STAM Signal transducing adapter molecule 1, Macaca mulatta [G7N1N9]

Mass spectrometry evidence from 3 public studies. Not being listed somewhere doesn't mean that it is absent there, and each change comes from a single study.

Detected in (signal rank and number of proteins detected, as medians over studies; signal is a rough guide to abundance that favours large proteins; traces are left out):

- supramarginal gyrus — rank 1600 of 6200 (1 study)
- superior temporal gyrus — rank 1600 of 6000 (1 study)
- hippocampus — rank 1600 of 5800 (1 study)
- primary visual cortex — rank 830 of 1200 (1 study)
- entorhinal cortex — rank 860 of 1300 (1 study)
- frontal pole — rank 1900 of 6000 (1 study)
- hypothalamus — rank 2100 of 6100 (1 study)
- ovary — rank 2100 of 4400 (1 study)
- lung — rank 2500 of 6200 (1 study)
- carotid artery — rank 2300 of 4500 (1 study)
- aortic arch — rank 2500 of 4800 (1 study)
- pancreas — rank 2600 of 5300 (1 study)
- cecum — rank 3000 of 6500 (1 study)
- kidney — rank 2900 of 5900 (1 study)
- adrenal gland — rank 3300 of 7100 (1 study)
- skin of back — rank 3000 of 5300 (1 study)
- femoral artery — rank 2400 of 3500 (1 study)
- pituitary gland — rank 3500 of 7200 (1 study)
- fallopian tube — rank 3500 of 6400 (1 study)
- thymus — rank 3700 of 6800 (1 study)
- uterus — rank 3100 of 4800 (1 study)
- ileocecum — rank 3500 of 5300 (1 study)
- duodenum — rank 3700 of 5900 (1 study)
- stomach — rank 4200 of 6600 (1 study)
- spleen — rank 4300 of 6400 (1 study)

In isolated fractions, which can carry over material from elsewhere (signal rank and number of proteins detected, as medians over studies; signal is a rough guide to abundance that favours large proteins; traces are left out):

- prefrontal cortex, heat-stable fraction — rank 370 of 1200 (1 study)